Kdm5b knockout versus wild-type mouse IMG microglial cells stimulated with interleukin-4

Immortalized adult mouse microglia with CRISPR-disrupted Kdm5b, kept as a pool, and their parental line were each treated with interleukin-4 at 30 ng/mL for 24 hours. Interleukin-4 drives an alternative, tissue-repair-type activation in macrophages and microglia, marked by proteins such as arginase-1 and the mannose receptor. KDM5B is a histone H3 lysine 4 demethylase involved in regulating gene activity.

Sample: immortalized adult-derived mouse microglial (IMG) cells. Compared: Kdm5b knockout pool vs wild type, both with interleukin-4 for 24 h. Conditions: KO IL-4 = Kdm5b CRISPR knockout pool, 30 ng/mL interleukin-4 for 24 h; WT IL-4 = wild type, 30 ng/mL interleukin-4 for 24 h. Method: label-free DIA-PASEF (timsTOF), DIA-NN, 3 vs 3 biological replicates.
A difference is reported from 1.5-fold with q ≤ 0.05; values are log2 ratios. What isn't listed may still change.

Of 8007 proteins compared, 5 were higher and 28 lower in “KO IL-4” than in “WT IL-4”.

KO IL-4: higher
Slc44a1 (Choline transporter-like protein 1): +1.5, 3/3 agree; Hvcn1 (Voltage-gated hydrogen channel 1): +1.3, 3/3 agree; Serpinb6b (NK13): +1.2, 3/3 agree; Pir (Pirin): +1.1, 3/3 agree; Sorl1 (Sortilin-related receptor): +0.7, 3/3 agree.

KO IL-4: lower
Lgals3bp (Galectin-3-binding protein): -1.7, 3/3 agree; C1qc (Complement C1q subcomponent subunit C): -1.7, 3/3 agree; Marcks (Myristoylated alanine-rich C-kinase substrate): -1.6, 3/3 agree; Capn2 (Calpain-2 catalytic subunit): -1.3, 3/3 agree; Ifitm3 (Interferon-induced transmembrane protein 3): -1.3, 3/3 agree; Ctsk (Cathepsin K): -1.2, 3/3 agree; Oas3 (2'-5'-oligoadenylate synthase 3): -1.2, 3/3 agree; Ppic (Peptidyl-prolyl cis-trans isomerase C): -1.1, 3/3 agree; Cbr2 (Carbonyl reductase [NADPH] 2): -1.1, 3/3 agree; Igf2r (Cation-independent mannose-6-phosphate receptor): -1.0, 3/3 agree; Igf2bp2 (Insulin-like growth factor 2 mRNA-binding protein 2): -1.0, 3/3 agree; Igf2bp3 (Insulin-like growth factor 2 mRNA-binding protein 3): -1.0, 3/3 agree; Uchl1 (Ubiquitin carboxyl-terminal hydrolase isozyme L1): -1.0, 3/3 agree; Arg1 (Arginase-1): -0.9, 3/3 agree; Cbr1 (Carbonyl reductase [NADPH] 1): -0.9, 3/3 agree; Ifi204 (Interferon-activable protein 204): -0.9, 3/3 agree; Cd36 (Platelet glycoprotein 4): -0.9, 3/3 agree; Mfge8 (Lactadherin): -0.8, 3/3 agree; Lrp1 (Prolow-density lipoprotein receptor-related protein 1): -0.8, 3/3 agree; Mpeg1 (Macrophage-expressed gene 1 protein): -0.8, 3/3 agree; Tpd52 (Tumor protein D52): -0.8, 3/3 agree; Capns1 (Calpain small subunit 1): -0.7, 3/3 agree; Mrc1 (Macrophage mannose receptor 1): -0.7, 3/3 agree; Gda (Guanine deaminase): -0.7, 3/3 agree; Baiap2 (BAR/IMD domain-containing adapter protein 2): -0.7, 3/3 agree; Bdh1 (D-beta-hydroxybutyrate dehydrogenase, mitochondrial): -0.7, 3/3 agree; Oas1a (2'-5'-oligoadenylate synthase 1A): -0.7, 3/3 agree.
Flrt2 (Leucine-rich repeat transmembrane protein FLRT2): -0.7, 3/3 agree.

Arginase-1, the mannose receptor Mrc1 and the scavenger receptor Cd36, which are typical of interleukin-4-driven activation, are lower in the knockout. Interferon-related proteins (Ifitm3, Oas3, Oas1a, Ifi204) and complement C1qc are also lower. The choline transporter Slc44a1 and the proton channel Hvcn1 show the largest increases.